VIT_15s0021g02230 T-complex protein 1 subunit alpha, Vitis vinifera

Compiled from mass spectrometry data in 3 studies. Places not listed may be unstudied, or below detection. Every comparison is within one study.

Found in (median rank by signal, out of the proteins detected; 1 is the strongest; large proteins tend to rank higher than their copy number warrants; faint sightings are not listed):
young leaf (Vitis vinifera with Grapevine red blotch virus) | no. 390 of 2400 (1 study)
young leaf | no. 480 of 2400 (1 study)
berry mesocarp | no. 400 of 1400 (1 study)
berry skin | no. 420 of 1000 (1 study)
berry skin (Vitis vinifera with Vitis berlandieri with Vitis riparia) | no. 440 of 1000 (1 study)
leaf petiole (Vitis vinifera with Grapevine red blotch virus) | no. 990 of 4000 (1 study)
berry skin (Vitis vinifera with Vitis labrusca) | no. 470 of 820 (1 study)
leaf (Vitis vinifera with Grapevine red blotch virus) | no. 910 of 3000 (1 study)
leaf | no. 1000 of 2900 (1 study)
leaf petiole | no. 1200 of 3900 (1 study)

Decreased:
berry mesocarp of Niagara Rosada grapevine; veraison vs pre-veraison: 1.6-fold (n=3)
berry mesocarp of Niagara Rosada grapevine; post-veraison vs pre-veraison: 2.2-fold (n=3)